== ZEAMMB73_Zm00001d044575, Alpha/beta-Hydrolases superfamily protein, Zea mays ==

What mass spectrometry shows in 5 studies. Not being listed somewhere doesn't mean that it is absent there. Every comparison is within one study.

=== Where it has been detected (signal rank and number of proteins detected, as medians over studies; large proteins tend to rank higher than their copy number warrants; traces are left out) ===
* leaf (Zea mays with Bipolaris maydis) [no. 310 of 680 (1 study)]
* leaf [no. 480 of 1500 (1 study)]
* root [no. 520 of 960 (1 study)]

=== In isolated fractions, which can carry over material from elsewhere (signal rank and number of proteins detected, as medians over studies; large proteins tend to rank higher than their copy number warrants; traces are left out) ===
* leaf, depleted of abundant proteins [no. 280 of 2100 (1 study)]
* root, soluble fraction [no. 340 of 1100 (1 study)]

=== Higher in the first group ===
* drought (10 days) vs well-watered, in inbred B73 — RuBisCO-depleted leaf extracts of maize inbred B73 — 1.8-fold (n=3)